Mus musculus Clock Circadian locomoter output cycles protein kaput

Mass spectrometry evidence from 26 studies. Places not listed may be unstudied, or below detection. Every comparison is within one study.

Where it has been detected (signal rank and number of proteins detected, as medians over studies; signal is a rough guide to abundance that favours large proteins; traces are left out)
• adipose tissue	rank 2800 of 6500 (1 study)
• microglia	rank 3400 of 7400 (1 study)
• forebrain excitatory neurons	rank 2900 of 4700 (1 study)
• large intestine	rank 3700 of 7300 (1 study)
• spinal cord macrophages	rank 4000 of 8400 (1 study)
• colon epithelial cells	rank 4100 of 7700 (1 study)
• colon epithelium (Mus musculus with Citrobacter rodentium)	rank 3800 of 6300 (1 study)
• liver	rank 4000 of 7000 (5 studies, 1400 to 7000)
• hippocampus	rank 4100 of 6700 (1 study)
• lung	rank 4400 of 6600 (1 study)
• retina	rank 4500 of 6700 (2 studies, 4200 to 4800)
• glomeruli	rank 5700 of 9700 (1 study)
• brain	rank 5800 of 8400 (2 studies, 5100 to 6500)

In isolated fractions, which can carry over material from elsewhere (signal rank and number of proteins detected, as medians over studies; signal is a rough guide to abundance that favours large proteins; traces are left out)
• embryonic stem cells, chromatin	rank 2400 of 7900 (1 study)

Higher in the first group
• Compound 27 Elovl1 inhibitor (5 days) vs vehicle, in cytoplasmic fraction of bone marrow cells from INR leukemic mice co-cultured with bone marrow endothelial cells: 2× (n=3)
• 4 weeks vs 1 week of age, in brain of C57BL/6J mice: 2× (n=9)

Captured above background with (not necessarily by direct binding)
• CLOCK pull-down vs IgG control, ZT4, in chromatin immunoprecipitates from formaldehyde-crosslinked kidney of C57BL/6N mice: quantified only in CLOCK ZT4 (n=4)
• BMAL1 pull-down vs control IgG, in anti-BMAL1, anti-CLOCK and control IgG chromatin pull-downs from crosslinked nuclear extracts of kidney of adult C57BL/6N mice: quantified only in Kidney BMAL1 (n=4)
• BMAL1 pull-down vs IgG, nucleoplasmic fraction at ZT8, in pull-downs from nucleoplasmic fractions of livers of wild-type mice vs pull-downs from pooled nucleoplasmic and nucleolar fractions of livers of wild-type mice: 77× (n=4)
• BMAL1 pull-down vs IgG, nucleolar fraction at ZT8, in pull-downs from nucleolar fractions of livers of wild-type mice vs pull-downs from pooled nucleoplasmic and nucleolar fractions of livers of wild-type mice: 89× (n=4)
• anti-PER2 immunoprecipitation vs IgG control, wild-type extract, in immunoprecipitates from liver nuclear extracts of mice: 2200× (n=2)
• anti-PER2 immunoprecipitation from wild-type vs Per1/2 knockout extract, in immunoprecipitates from liver nuclear extracts of mice: quantified only in PER2 IP wild-type (n=2)
• anti-CRY1 immunoprecipitation from wild-type vs Cry1/2 knockout extract, ZT0, in immunoprecipitates from liver nuclear extracts of mice: quantified only in CRY1 IP WT ZT0 (n=2)
• BMAL1 pull-down vs IgG control, ZT7, in chromatin immunoprecipitates from formaldehyde-crosslinked liver of C57BL/6N mice: quantified only in BMAL1 ZT7 (n=4)
• CLOCK pull-down vs IgG control, ZT7, in chromatin immunoprecipitates from formaldehyde-crosslinked liver of C57BL/6N mice: quantified only in CLOCK ZT7 (n=4)
• BMAL1 pull-down vs control IgG, in anti-BMAL1, anti-CLOCK and control IgG chromatin pull-downs from crosslinked nuclear extracts of liver of adult C57BL/6N mice: quantified only in Liver BMAL1 (n=4)
• CLOCK pull-down vs control IgG, in anti-BMAL1, anti-CLOCK and control IgG chromatin pull-downs from crosslinked nuclear extracts of liver of adult C57BL/6N mice: quantified only in Liver CLOCK (n=4)
• BMAL1 pull-down vs IgG control, ZT4, in chromatin immunoprecipitates from formaldehyde-crosslinked lung of C57BL/6N mice: quantified only in BMAL1 ZT4 (n=3)
• CLOCK pull-down vs IgG control, ZT4, in chromatin immunoprecipitates from formaldehyde-crosslinked lung of C57BL/6N mice: quantified only in CLOCK ZT4 (n=3)
• BMAL1 pull-down vs IgG control, ZT7, in chromatin immunoprecipitates from formaldehyde-crosslinked lung of C57BL/6N mice: quantified only in BMAL1 ZT7 (n=3)
• CLOCK pull-down vs IgG control, ZT7, in chromatin immunoprecipitates from formaldehyde-crosslinked lung of C57BL/6N mice: quantified only in CLOCK ZT7 (n=3)
• BMAL1 pull-down vs IgG control, ZT10, in chromatin immunoprecipitates from formaldehyde-crosslinked lung of C57BL/6N mice: quantified only in BMAL1 ZT10 (n=3)
• BMAL1 pull-down vs control IgG, in anti-BMAL1, anti-CLOCK and control IgG chromatin pull-downs from crosslinked nuclear extracts of lung of adult C57BL/6N mice: quantified only in Lung BMAL1 (n=4)
• CLOCK pull-down vs control IgG, in anti-BMAL1, anti-CLOCK and control IgG chromatin pull-downs from crosslinked nuclear extracts of lung of adult C57BL/6N mice: quantified only in Lung CLOCK (n=4)

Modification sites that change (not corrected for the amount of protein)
• S427 phosphorylation (O08785): HBSS starvation (1 h) vs fed DMEM, in ULK1-re-expressing cells, in ULK1/ULK2 double knockout mouse embryonic fibroblasts: 2.1× lower (n=5)
• S845 phosphorylation (O08785): HBSS starvation (1 h) vs fed DMEM, in ULK1-re-expressing cells, in ULK1/ULK2 double knockout mouse embryonic fibroblasts: 5× lower (n=5)
• S845 phosphorylation (O08785): 32 °C vs 37 °C, both in 350 mOsm/l medium, in quiescent primary lung fibroblasts from mice, grown to confluence in culture: 2.1× lower (n=2)
• T847 phosphorylation (O08785): pilocarpine-induced status epilepticus vs mock treatment, both 24 h after, diazepam given to both, in hippocampus of adult male C57BL/6N mice: 1.3× higher (n=4)